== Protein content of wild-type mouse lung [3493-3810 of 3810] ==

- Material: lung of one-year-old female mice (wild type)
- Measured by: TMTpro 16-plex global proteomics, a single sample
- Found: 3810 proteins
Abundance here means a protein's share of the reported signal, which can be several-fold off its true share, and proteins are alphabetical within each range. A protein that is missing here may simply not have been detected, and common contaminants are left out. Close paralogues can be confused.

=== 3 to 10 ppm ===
{"Symbol": "Aamdc", "Protein": "Mth938 domain-containing protein"}
{"Symbol": "Abcd2", "Protein": "ATP-binding cassette sub-family D member 2"}
{"Symbol": "Abhd17a", "Protein": "Alpha/beta hydrolase domain-containing protein 17A"}
{"Symbol": "Adck1", "Protein": "AarF domain-containing protein kinase 1"}
{"Symbol": "Adi1", "Protein": "Acireductone dioxygenase"}
{"Symbol": "Agap2", "Protein": "Arf-GAP with GTPase, ANK repeat and PH domain-containing protein 2"}
{"Symbol": "Akap7", "Protein": "A-kinase anchor protein 7 isoform gamma"}
{"Symbol": "Anapc1", "Protein": "Anaphase-promoting complex subunit 1"}
{"Symbol": "Anapc13", "Protein": "Anaphase-promoting complex subunit 13"}
{"Symbol": "Angel2", "Protein": "Protein angel homolog 2"}
{"Symbol": "Aox1", "Protein": "Aldehyde oxidase 1"}
{"Symbol": "Ap3m2", "Protein": "AP-3 complex subunit mu-2"}
{"Symbol": "Appl2", "Protein": "DCC-interacting protein 13-beta"}
{"Symbol": "Arap3", "Protein": "Arf-GAP with Rho-GAP domain, ANK repeat and PH domain-containing protein 3"}
{"Symbol": "Arhgap23", "Protein": "Rho GTPase-activating protein 23"}
{"Symbol": "Arhgap32", "Protein": "Rho GTPase-activating protein 32"}
{"Symbol": "Arhgap35", "Protein": "Rho GTPase-activating protein 35"}
{"Symbol": "Arhgef12", "Protein": "Rho guanine nucleotide exchange factor 12"}
{"Symbol": "Aspscr1", "Protein": "Tether containing UBX domain for GLUT4"}
{"Symbol": "Atcay", "Protein": "Caytaxin"}
{"Symbol": "Atg2b", "Protein": "Autophagy-related protein 2 homolog B"}
{"Symbol": "Atl1", "Protein": "Atlastin-1"}
{"Symbol": "Atp6ap2", "Protein": "Renin receptor"}
{"Symbol": "B4galnt1", "Protein": "Beta-1,4 N-acetylgalactosaminyltransferase 1"}
{"Symbol": "Bcar1", "Protein": "Breast cancer anti-estrogen resistance protein 1"}
{"Symbol": "Bckdk", "Protein": "Branched-chain alpha-ketoacid dehydrogenase kinase"}
{"Symbol": "Bola3", "Protein": "BolA-like protein 3"}
{"Symbol": "C1qa", "Protein": "Complement C1q subcomponent subunit A"}
{"Symbol": "C2cd2l", "Protein": "Phospholipid transfer protein C2CD2L"}
{"Symbol": "Cacna1a", "Protein": "Voltage-dependent P/Q-type calcium channel subunit alpha-1A"}
{"Symbol": "Cacna1e", "Protein": "Voltage-dependent R-type calcium channel subunit alpha-1E"}
{"Symbol": "Calml4", "Protein": "Calmodulin-like protein 4"}
{"Symbol": "Card19", "Protein": "Caspase recruitment domain-containing protein 19"}
{"Symbol": "Cars2", "Protein": "Probable cysteine--tRNA ligase, mitochondrial"}
{"Symbol": "Ccdc124", "Protein": "Coiled-coil domain-containing protein 124"}
{"Symbol": "Ccdc25", "Protein": "Coiled-coil domain-containing protein 25"}
{"Symbol": "Cd209b", "Protein": "CD209 antigen-like protein B"}
{"Symbol": "Cd2bp2", "Protein": "CD2 antigen cytoplasmic tail-binding protein 2"}
{"Symbol": "Cdk18", "Protein": "Cyclin-dependent kinase 18"}
{"Symbol": "Cfap418", "Protein": "Cilia- and flagella-associated protein 418"}
{"Symbol": "Chm", "Protein": "Rab proteins geranylgeranyltransferase component A 1"}
{"Symbol": "Ciao2a", "Protein": "Cytosolic iron-sulfur assembly component 2A"}
{"Symbol": "Clca3a1", "Protein": "Calcium-activated chloride channel regulator 3A-1"}
{"Symbol": "Clcn3", "Protein": "H(+)/Cl(-) exchange transporter 3"}
{"Symbol": "Clcn6", "Protein": "H(+)/Cl(-) exchange transporter 6"}
{"Symbol": "Clec16a", "Protein": "Protein CLEC16A"}
{"Symbol": "Clec3b", "Protein": "Tetranectin"}
{"Symbol": "Clptm1", "Protein": "Putative lipid scramblase CLPTM1"}
{"Symbol": "Cma1", "Protein": "Chymase"}
{"Symbol": "Cmtr1", "Protein": "Cap-specific mRNA (nucleoside-2'-O-)-methyltransferase 1"}
{"Symbol": "Cog1", "Protein": "Conserved oligomeric Golgi complex subunit 1"}
{"Symbol": "Cog4", "Protein": "Conserved oligomeric Golgi complex subunit 4"}
{"Symbol": "Cog6", "Protein": "Conserved oligomeric Golgi complex subunit 6"}
{"Symbol": "Cog7", "Protein": "Conserved oligomeric Golgi complex subunit 7"}
{"Symbol": "Commd5", "Protein": "COMM domain-containing protein 5"}
{"Symbol": "Comtd1", "Protein": "Catechol O-methyltransferase domain-containing protein 1"}
{"Symbol": "Cpeb2", "Protein": "Cytoplasmic polyadenylation element-binding protein 2"}
{"Symbol": "Cpne4", "Protein": "Copine-4"}
{"Symbol": "Ctse", "Protein": "Cathepsin E"}
{"Symbol": "Cttnbp2", "Protein": "Cortactin-binding protein 2"}
{"Symbol": "Ctu2", "Protein": "Cytoplasmic tRNA 2-thiolation protein 2"}
{"Symbol": "Cuta", "Protein": "Protein CutA"}
{"Symbol": "Cyp20a1", "Protein": "Cytochrome P450 20A1"}
{"Symbol": "Cyp4a10", "Protein": "Cytochrome P450 4A10"}
{"Symbol": "Cyp4v2", "Protein": "Cytochrome P450 4V2"}
{"Symbol": "D17h6s53e", "Protein": "Uncharacterized protein C6orf47 homolog"}
{"Symbol": "Dgkg", "Protein": "Diacylglycerol kinase gamma"}
{"Symbol": "Dip2a", "Protein": "Disco-interacting protein 2 homolog A"}
{"Symbol": "Dmac2l", "Protein": "ATP synthase subunit s, mitochondrial"}
{"Symbol": "Dpp9", "Protein": "Dipeptidyl peptidase 9"}
{"Symbol": "Dr1", "Protein": "Protein Dr1"}
{"Symbol": "Dsc2", "Protein": "Desmocollin-2"}
{"Symbol": "Ears2", "Protein": "Nondiscriminating glutamyl-tRNA synthetase EARS2, mitochondrial"}
{"Symbol": "Ecd", "Protein": "Protein ecdysoneless homolog"}
{"Symbol": "Ecm1", "Protein": "Extracellular matrix protein 1"}
{"Symbol": "Efhd1", "Protein": "EF-hand domain-containing protein D1"}
{"Symbol": "Eif2d", "Protein": "Eukaryotic translation initiation factor 2D"}
{"Symbol": "Eif4ebp2", "Protein": "Eukaryotic translation initiation factor 4E-binding protein 2"}
{"Symbol": "Ephb2", "Protein": "Ephrin type-B receptor 2"}
{"Symbol": "Eri3", "Protein": "ERI1 exoribonuclease 3"}
{"Symbol": "Erlec1", "Protein": "Endoplasmic reticulum lectin 1"}
{"Symbol": "Ero1b", "Protein": "ERO1-like protein beta"}
{"Symbol": "Exoc6", "Protein": "Exocyst complex component 6"}
{"Symbol": "Exog", "Protein": "Nuclease EXOG, mitochondrial"}
{"Symbol": "Exosc8", "Protein": "Exosome complex component RRP43"}
{"Symbol": "Fam210a", "Protein": "Protein FAM210A"}
{"Symbol": "Fam241a", "Protein": "Uncharacterized protein FAM241A"}
{"Symbol": "Fars2", "Protein": "Phenylalanine--tRNA ligase, mitochondrial"}
{"Symbol": "Fastkd2", "Protein": "FAST kinase domain-containing protein 2, mitochondrial"}
{"Symbol": "Fdx2", "Protein": "Ferredoxin-2, mitochondrial"}
{"Symbol": "Fkbp11", "Protein": "Peptidyl-prolyl cis-trans isomerase FKBP11"}
{"Symbol": "Fmo4", "Protein": "Dimethylaniline monooxygenase [N-oxide-forming] 4"}
{"Symbol": "Fntb", "Protein": "Protein farnesyltransferase subunit beta"}
{"Symbol": "Fsd2", "Protein": "Fibronectin type III and SPRY domain-containing protein 2"}
{"Symbol": "Ftsj3", "Protein": "pre-rRNA 2'-O-ribose RNA methyltransferase FTSJ3"}
{"Symbol": "Gadd45gip1", "Protein": "Large ribosomal subunit protein mL64"}
{"Symbol": "Gas6", "Protein": "Growth arrest-specific protein 6"}
{"Symbol": "Gatad2b", "Protein": "Transcriptional repressor p66-beta"}
{"Symbol": "Gdpgp1", "Protein": "GDP-D-glucose phosphorylase 1"}
{"Symbol": "Ghdc", "Protein": "GH3 domain-containing protein"}
{"Symbol": "Gid8", "Protein": "Glucose-induced degradation protein 8 homolog"}
{"Symbol": "Git2", "Protein": "ARF GTPase-activating protein GIT2"}
{"Symbol": "Gnl1", "Protein": "Guanine nucleotide-binding protein-like 1"}
{"Symbol": "Gp5", "Protein": "Platelet glycoprotein V"}
{"Symbol": "Gpc1", "Protein": "Glypican-1"}
{"Symbol": "Gria4", "Protein": "Glutamate receptor 4"}
{"Symbol": "Grin2b", "Protein": "Glutamate receptor ionotropic, NMDA 2B"}
{"Symbol": "Grsf1", "Protein": "G-rich sequence factor 1"}
{"Symbol": "Guf1", "Protein": "Translation factor Guf1, mitochondrial"}
{"Symbol": "Hddc2", "Protein": "5'-deoxynucleotidase HDDC2"}
{"Symbol": "Hecw2", "Protein": "E3 ubiquitin-protein ligase HECW2"}
{"Symbol": "Hsd3b3", "Protein": "3 beta-hydroxysteroid dehydrogenase/Delta 5-->4-isomerase type 3"}
{"Symbol": "Hspa13", "Protein": "Heat shock 70 kDa protein 13"}
{"Symbol": "Hspbp1", "Protein": "Hsp70-binding protein 1"}
{"Symbol": "Ifi35", "Protein": "Interferon-induced 35 kDa protein homolog"}
{"Symbol": "Ift88", "Protein": "Intraflagellar transport protein 88 homolog"}
{"Symbol": "Ints10", "Protein": "Integrator complex subunit 10"}
{"Symbol": "Itih5", "Protein": "Inter-alpha-trypsin inhibitor heavy chain H5"}
{"Symbol": "Jcad", "Protein": "Junctional cadherin 5-associated protein"}
{"Symbol": "Khnyn", "Protein": "Protein KHNYN"}
{"Symbol": "Kifbp", "Protein": "KIF-binding protein"}
{"Symbol": "Larp4b", "Protein": "La-related protein 4B"}
{"Symbol": "Lbh", "Protein": "Protein LBH"}
{"Symbol": "Lemd2", "Protein": "LEM domain-containing protein 2"}
{"Symbol": "Lpgat1", "Protein": "Acyl-CoA:lysophosphatidylglycerol acyltransferase 1"}
{"Symbol": "Lrrc4b", "Protein": "Leucine-rich repeat-containing protein 4B"}
{"Symbol": "Magi1", "Protein": "Membrane-associated guanylate kinase, WW and PDZ domain-containing protein 1"}
{"Symbol": "Man1a1", "Protein": "Mannosyl-oligosaccharide 1,2-alpha-mannosidase IA"}
{"Symbol": "Map3k5", "Protein": "Mitogen-activated protein kinase kinase kinase 5"}
{"Symbol": "Mcee", "Protein": "Methylmalonyl-CoA epimerase, mitochondrial"}
{"Symbol": "Med24", "Protein": "Mediator of RNA polymerase II transcription subunit 24"}
{"Symbol": "Metap1", "Protein": "Methionine aminopeptidase 1"}
{"Symbol": "Micu1", "Protein": "Calcium uptake protein 1, mitochondrial"}
{"Symbol": "Mpv17", "Protein": "Mitochondrial inner membrane protein Mpv17"}
{"Symbol": "Mrpl10", "Protein": "Large ribosomal subunit protein uL10m"}
{"Symbol": "Mrpl11", "Protein": "Large ribosomal subunit protein uL11m"}
{"Symbol": "Mrpl27", "Protein": "Large ribosomal subunit protein bL27m"}
{"Symbol": "Mrpl40", "Protein": "Large ribosomal subunit protein mL40"}
{"Symbol": "Mrpl44", "Protein": "Large ribosomal subunit protein mL44"}
{"Symbol": "Mrpl48", "Protein": "Large ribosomal subunit protein mL48"}
{"Symbol": "Mrps10", "Protein": "Small ribosomal subunit protein uS10m"}
{"Symbol": "Mrps15", "Protein": "Small ribosomal subunit protein uS15m"}
{"Symbol": "Mrps2", "Protein": "Small ribosomal subunit protein uS2m"}
{"Symbol": "Mtm1", "Protein": "Myotubularin"}
{"Symbol": "Mtmr6", "Protein": "Phosphatidylinositol-3,5-bisphosphate 3-phosphatase MTMR6"}
{"Symbol": "Mtss2", "Protein": "Protein MTSS 2"}
{"Symbol": "Mustn1", "Protein": "Musculoskeletal embryonic nuclear protein 1"}
{"Symbol": "Myl6b", "Protein": "Myosin light chain 6B"}
{"Symbol": "Myo1g", "Protein": "Unconventional myosin-Ig"}
{"Symbol": "Mzb1", "Protein": "Marginal zone B- and B1-cell-specific protein"}
{"Symbol": "Naa10", "Protein": "N-alpha-acetyltransferase 10"}
{"Symbol": "Naa25", "Protein": "N-alpha-acetyltransferase 25, NatB auxiliary subunit"}
{"Symbol": "Nap1l5", "Protein": "Nucleosome assembly protein 1-like 5"}
{"Symbol": "Nek7", "Protein": "Serine/threonine-protein kinase Nek7"}
{"Symbol": "Nfic", "Protein": "Nuclear factor 1 C-type"}
{"Symbol": "Nt5c3b", "Protein": "7-methylguanosine phosphate-specific 5'-nucleotidase"}
{"Symbol": "Nt5dc1", "Protein": "5'-nucleotidase domain-containing protein 1"}
{"Symbol": "Nup93", "Protein": "Nuclear pore complex protein Nup93"}
{"Symbol": "Oas1a", "Protein": "2'-5'-oligoadenylate synthase 1A"}
{"Symbol": "Pak1ip1", "Protein": "p21-activated protein kinase-interacting protein 1"}
{"Symbol": "Pars2", "Protein": "Probable proline--tRNA ligase, mitochondrial"}
{"Symbol": "Pdgfrb", "Protein": "Platelet-derived growth factor receptor beta"}
{"Symbol": "Penk", "Protein": "Proenkephalin-A"}
{"Symbol": "Pgs1", "Protein": "CDP-diacylglycerol--glycerol-3-phosphate 3-phosphatidyltransferase, mitochondrial"}
{"Symbol": "Phf5a", "Protein": "PHD finger-like domain-containing protein 5A"}
{"Symbol": "Phyhd1", "Protein": "Phytanoyl-CoA dioxygenase domain-containing protein 1"}
{"Symbol": "Phykpl", "Protein": "5-phosphohydroxy-L-lysine phospho-lyase"}
{"Symbol": "Pla2g7", "Protein": "Platelet-activating factor acetylhydrolase"}
{"Symbol": "Plekha6", "Protein": "Pleckstrin homology domain-containing family A member 6"}
{"Symbol": "Plekhf2", "Protein": "Pleckstrin homology domain-containing family F member 2"}
{"Symbol": "Plgrkt", "Protein": "Plasminogen receptor (KT)"}
{"Symbol": "Pnpla8", "Protein": "Calcium-independent phospholipase A2-gamma"}
{"Symbol": "Polr1c", "Protein": "DNA-directed RNA polymerases I and III subunit RPAC1"}
{"Symbol": "Polr2a", "Protein": "DNA-directed RNA polymerase II subunit RPB1"}
{"Symbol": "Polr2b", "Protein": "DNA-directed RNA polymerase II subunit RPB2"}
{"Symbol": "Polr2c", "Protein": "DNA-directed RNA polymerase II subunit RPB3"}
{"Symbol": "Ppie", "Protein": "Peptidyl-prolyl cis-trans isomerase E"}
{"Symbol": "Ppm1l", "Protein": "Protein phosphatase 1L"}
{"Symbol": "Ppp1r3f", "Protein": "Protein phosphatase 1 regulatory subunit 3F"}
{"Symbol": "Ppp1r8", "Protein": "Nuclear inhibitor of protein phosphatase 1"}
{"Symbol": "Ppp2r1b", "Protein": "Serine/threonine-protein phosphatase 2A 65 kDa regulatory subunit A beta isoform"}
{"Symbol": "Ppp2r5b", "Protein": "Serine/threonine-protein phosphatase 2A 56 kDa regulatory subunit beta isoform"}
{"Symbol": "Prcp", "Protein": "Lysosomal Pro-X carboxypeptidase"}
{"Symbol": "Prkcz", "Protein": "Protein kinase C zeta type"}
{"Symbol": "Psd4", "Protein": "PH and SEC7 domain-containing protein 4"}
{"Symbol": "Ptprf", "Protein": "Receptor-type tyrosine-protein phosphatase F"}
{"Symbol": "Pxmp2", "Protein": "Peroxisomal membrane protein 2"}
{"Symbol": "Pycr3", "Protein": "Pyrroline-5-carboxylate reductase 3"}
{"Symbol": "Pyhin1", "Protein": "Pyrin and HIN domain-containing protein 1"}
{"Symbol": "Q9D7E4", "Protein": "UPF0449 protein C19orf25 homolog"}
{"Symbol": "R3hcc1", "Protein": "R3H and coiled-coil domain-containing protein 1"}
{"Symbol": "Rab24", "Protein": "Ras-related protein Rab-24"}
{"Symbol": "Rabl6", "Protein": "Rab-like protein 6"}
{"Symbol": "Ralgapa2", "Protein": "Ral GTPase-activating protein subunit alpha-2"}
{"Symbol": "Rbbp5", "Protein": "Retinoblastoma-binding protein 5"}
{"Symbol": "Rbks", "Protein": "Ribokinase"}
{"Symbol": "Rbm12", "Protein": "RNA-binding protein 12"}
{"Symbol": "Rbm15", "Protein": "RNA-binding protein 15"}
{"Symbol": "Rbm27", "Protein": "RNA-binding protein 27"}
{"Symbol": "Rbm4b", "Protein": "RNA-binding protein 4B"}
{"Symbol": "Rdh11", "Protein": "Retinol dehydrogenase 11"}
{"Symbol": "Rgs10", "Protein": "Regulator of G-protein signaling 10"}
{"Symbol": "Rgs14", "Protein": "Regulator of G-protein signaling 14"}
{"Symbol": "Rps6ka5", "Protein": "Ribosomal protein S6 kinase alpha-5"}
{"Symbol": "Rrp1", "Protein": "Ribosomal RNA processing protein 1 homolog A"}
{"Symbol": "Sarm1", "Protein": "NAD(+) hydrolase SARM1"}
{"Symbol": "Sbno1", "Protein": "Protein strawberry notch homolog 1"}
{"Symbol": "Scd1", "Protein": "Acyl-CoA desaturase 1"}
{"Symbol": "Sdc4", "Protein": "Syndecan-4"}
{"Symbol": "Sec11c", "Protein": "Signal peptidase complex catalytic subunit SEC11C"}
{"Symbol": "Selenoh", "Protein": "Selenoprotein H"}
{"Symbol": "Selenoo", "Protein": "Protein adenylyltransferase SelO, mitochondrial"}
{"Symbol": "Sf3b5", "Protein": "Splicing factor 3B subunit 5"}
{"Symbol": "Sgtb", "Protein": "Small glutamine-rich tetratricopeptide repeat-containing protein beta"}
{"Symbol": "Shroom3", "Protein": "Protein Shroom3"}
{"Symbol": "Sigirr", "Protein": "Single Ig IL-1-related receptor"}
{"Symbol": "Sik3", "Protein": "Serine/threonine-protein kinase SIK3"}
{"Symbol": "Slc22a13", "Protein": "Solute carrier family 22 member 13"}
{"Symbol": "Slc23a2", "Protein": "Solute carrier family 23 member 2"}
{"Symbol": "Slc25a25", "Protein": "Mitochondrial adenyl nucleotide antiporter SLC25A25"}
{"Symbol": "Slco1a6", "Protein": "Solute carrier organic anion transporter family member 1A6"}
{"Symbol": "Smg1", "Protein": "Serine/threonine-protein kinase SMG1"}
{"Symbol": "Smyd5", "Protein": "Protein-lysine N-trimethyltransferase SMYD5"}
{"Symbol": "Snrnp40", "Protein": "U5 small nuclear ribonucleoprotein 40 kDa protein"}
{"Symbol": "Snx15", "Protein": "Sorting nexin-15"}
{"Symbol": "Sorl1", "Protein": "Sortilin-related receptor"}
{"Symbol": "Spast", "Protein": "Spastin"}
{"Symbol": "Specc1l", "Protein": "Cytospin-A"}
{"Symbol": "Srgap2", "Protein": "SLIT-ROBO Rho GTPase-activating protein 2"}
{"Symbol": "Srgap3", "Protein": "SLIT-ROBO Rho GTPase-activating protein 3"}
{"Symbol": "Srpk2", "Protein": "SRSF protein kinase 2"}
{"Symbol": "Sting1", "Protein": "Stimulator of interferon genes protein"}
{"Symbol": "Stk11", "Protein": "Serine/threonine-protein kinase STK11"}
{"Symbol": "Strip1", "Protein": "Striatin-interacting protein 1"}
{"Symbol": "Sun1", "Protein": "SUN domain-containing protein 1"}
{"Symbol": "Tanc1", "Protein": "Protein TANC1"}
{"Symbol": "Tbc1d1", "Protein": "TBC1 domain family member 1"}
{"Symbol": "Tbc1d13", "Protein": "TBC1 domain family member 13"}
{"Symbol": "Tbrg4", "Protein": "FAST kinase domain-containing protein 4"}
{"Symbol": "Timm22", "Protein": "Mitochondrial import inner membrane translocase subunit Tim22"}
{"Symbol": "Tmem126a", "Protein": "Transmembrane protein 126A"}
{"Symbol": "Tmem38b", "Protein": "Trimeric intracellular cation channel type B"}
{"Symbol": "Tnpo3", "Protein": "Transportin-3"}
{"Symbol": "Tomm20", "Protein": "Mitochondrial import receptor subunit TOM20 homolog"}
{"Symbol": "Tomm34", "Protein": "Mitochondrial import receptor subunit TOM34"}
{"Symbol": "Tomm5", "Protein": "Mitochondrial import receptor subunit TOM5 homolog"}
{"Symbol": "Trabd", "Protein": "TraB domain-containing protein"}
{"Symbol": "Trappc5", "Protein": "Trafficking protein particle complex subunit 5"}
{"Symbol": "Trappc9", "Protein": "Trafficking protein particle complex subunit 9"}
{"Symbol": "Trmt10c", "Protein": "tRNA methyltransferase 10 homolog C"}
{"Symbol": "Tsr2", "Protein": "Pre-rRNA-processing protein TSR2 homolog"}
{"Symbol": "Tubgcp3", "Protein": "Gamma-tubulin complex component 3"}
{"Symbol": "Txndc9", "Protein": "Thioredoxin domain-containing protein 9"}
{"Symbol": "Txnrd3", "Protein": "Thioredoxin reductase 3"}
{"Symbol": "Ube2g1", "Protein": "Ubiquitin-conjugating enzyme E2 G1"}
{"Symbol": "Ube2v2", "Protein": "Ubiquitin-conjugating enzyme E2 variant 2"}
{"Symbol": "Ubl5", "Protein": "Ubiquitin-like protein 5"}
{"Symbol": "Ubr5", "Protein": "E3 ubiquitin-protein ligase UBR5"}
{"Symbol": "Use1", "Protein": "Vesicle transport protein USE1"}
{"Symbol": "Usp10", "Protein": "Ubiquitin carboxyl-terminal hydrolase 10"}
{"Symbol": "Vps41", "Protein": "Vacuolar protein sorting-associated protein 41 homolog"}
{"Symbol": "Vps52", "Protein": "Vacuolar protein sorting-associated protein 52 homolog"}
{"Symbol": "Wasf3", "Protein": "Actin-binding protein WASF3"}
{"Symbol": "Wdr26", "Protein": "WD repeat-containing protein 26"}
{"Symbol": "Wdr77", "Protein": "Methylosome protein WDR77"}
{"Symbol": "Wdr91", "Protein": "WD repeat-containing protein 91"}
{"Symbol": "Xab2", "Protein": "Pre-mRNA-splicing factor SYF1"}
{"Symbol": "Zer1", "Protein": "Protein zer-1 homolog"}
{"Symbol": "Znf638", "Protein": "Zinc finger protein 638"}
{"Symbol": "Znfx1", "Protein": "NFX1-type zinc finger-containing protein 1"}

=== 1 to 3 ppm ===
{"Gene": "Adcy9", "Protein name": "Adenylate cyclase type 9"}
{"Gene": "Adgrl3", "Protein name": "Adhesion G protein-coupled receptor L3"}
{"Gene": "Als2", "Protein name": "Alsin"}
{"Gene": "Arpp19", "Protein name": "cAMP-regulated phosphoprotein 19"}
{"Gene": "Atat1", "Protein name": "Alpha-tubulin N-acetyltransferase 1"}
{"Gene": "Atg16l1", "Protein name": "Autophagy-related protein 16-1"}
{"Gene": "Atp8b1", "Protein name": "Phospholipid-transporting ATPase IC"}
{"Gene": "Bbox1", "Protein name": "Gamma-butyrobetaine dioxygenase"}
{"Gene": "Camkk2", "Protein name": "Calcium/calmodulin-dependent protein kinase kinase 2"}
{"Gene": "Ccdc51", "Protein name": "Mitochondrial potassium channel"}
{"Gene": "Ccm2", "Protein name": "Cerebral cavernous malformations protein 2 homolog"}
{"Gene": "Cic", "Protein name": "Protein capicua homolog"}
{"Gene": "Cilp2", "Protein name": "Cartilage intermediate layer protein 2"}
{"Gene": "Cmc1", "Protein name": "COX assembly mitochondrial protein homolog"}
{"Gene": "Copz2", "Protein name": "Coatomer subunit zeta-2"}
{"Gene": "Cwc27", "Protein name": "Spliceosome-associated protein CWC27 homolog"}
{"Gene": "Dgkz", "Protein name": "Diacylglycerol kinase zeta"}
{"Gene": "Dnlz", "Protein name": "DNL-type zinc finger protein"}
{"Gene": "Fam120c", "Protein name": "Constitutive coactivator of PPAR-gamma-like protein 2"}
{"Gene": "Fbxo6", "Protein name": "F-box only protein 6"}
{"Gene": "Glrx2", "Protein name": "Glutaredoxin-2, mitochondrial"}
{"Gene": "Gpam", "Protein name": "Glycerol-3-phosphate acyltransferase 1, mitochondrial"}
{"Gene": "Hspa14", "Protein name": "Heat shock 70 kDa protein 14"}
{"Gene": "Impa2", "Protein name": "Inositol monophosphatase 2"}
{"Gene": "Lamtor5", "Protein name": "Ragulator complex protein LAMTOR5"}
{"Gene": "Mif4gd", "Protein name": "MIF4G domain-containing protein"}
{"Gene": "Mrps16", "Protein name": "Small ribosomal subunit protein bS16m"}
{"Gene": "Ms4a1", "Protein name": "B-lymphocyte antigen CD20"}
{"Gene": "Nmi", "Protein name": "N-myc-interactor"}
{"Gene": "Nos1", "Protein name": "Nitric oxide synthase 1"}
{"Gene": "Nup188", "Protein name": "Nucleoporin NUP188"}
{"Gene": "Pam16", "Protein name": "Mitochondrial import inner membrane translocase subunit TIM16"}
{"Gene": "Paox", "Protein name": "Peroxisomal N(1)-acetyl-spermine/spermidine oxidase"}
{"Gene": "Plekha7", "Protein name": "Pleckstrin homology domain-containing family A member 7"}
{"Gene": "Rab11fip2", "Protein name": "Rab11 family-interacting protein 2"}
{"Gene": "Scg3", "Protein name": "Secretogranin-3"}
{"Gene": "Seh1l", "Protein name": "Nucleoporin SEH1"}
{"Gene": "Sirt3", "Protein name": "NAD-dependent protein deacetylase sirtuin-3"}
{"Gene": "Slco1a4", "Protein name": "Solute carrier organic anion transporter family member 1A4"}
{"Gene": "Smcr8", "Protein name": "Guanine nucleotide exchange protein SMCR8"}
{"Gene": "Taf5", "Protein name": "Transcription initiation factor TFIID subunit 5"}
{"Gene": "Tanc2", "Protein name": "Protein TANC2"}
{"Gene": "Tph2", "Protein name": "Tryptophan 5-hydroxylase 2"}
{"Gene": "Tubgcp6", "Protein name": "Gamma-tubulin complex component 6"}
{"Gene": "Ube2e3", "Protein name": "Ubiquitin-conjugating enzyme E2 E3"}
{"Gene": "Usp48", "Protein name": "Ubiquitin carboxyl-terminal hydrolase 48"}
{"Gene": "Wnk2", "Protein name": "Serine/threonine-protein kinase WNK2"}
{"Gene": "Xirp1", "Protein name": "Xin actin-binding repeat-containing protein 1"}